## PF3D7_1223100 (cAMP-dependent protein kinase regulatory subunit), Plasmodium falciparum

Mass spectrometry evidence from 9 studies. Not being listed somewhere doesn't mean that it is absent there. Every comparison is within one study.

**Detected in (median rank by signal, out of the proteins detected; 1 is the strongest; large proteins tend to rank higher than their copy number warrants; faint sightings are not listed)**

  cultured cells | #300 of 3500 (3 studies, 120 to 370)
  cultured cells (Plasmodium falciparum with Homo sapiens) | #350 of 2500 (1 study)
  gametocytes | #700 of 4300 (1 study)
  asexual blood stage (Plasmodium falciparum with Homo sapiens) | #830 of 5900 (1 study)
  stage V gametocytes | #630 of 2300 (1 study)

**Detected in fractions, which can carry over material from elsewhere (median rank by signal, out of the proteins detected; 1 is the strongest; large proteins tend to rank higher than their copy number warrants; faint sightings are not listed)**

  gametocytes, 25-35% sucrose fraction | #230 of 1600 (1 study)
  gametocytes, 45-60% sucrose fraction | #360 of 1700 (1 study)
  gametocytes, 35-45% sucrose fraction | #370 of 1700 (1 study)

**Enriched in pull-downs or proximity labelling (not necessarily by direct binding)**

  PhIL1-BirA-GFP with biotin vs wild-type 3D7 with biotin, in streptavidin pull-downs from Plasmodium falciparum PfPhIL1-BirA-GFP blood-stage parasites vs streptavidin pull-downs from Plasmodium falciparum 3D7 blood-stage parasites: 4.2-fold (n=2)
  PhIL1-BirA-GFP with biotin vs wild-type 3D7 with biotin, in streptavidin pull-downs from Plasmodium falciparum PfPhIL1-BirA-GFP blood-stage parasites, biotinylated peptide eluate vs streptavidin pull-downs from Plasmodium falciparum 3D7 blood-stage parasites, biotinylated peptide eluate: 4.2-fold (n=2)
  PfSAMS-GFP-BirA pull-down vs wild-type NF54 control pull-down, in streptavidin pull-downs from schizont-stage Plasmodium falciparum NF54 parasites cultured in human erythrocytes: 3.1-fold (n=3)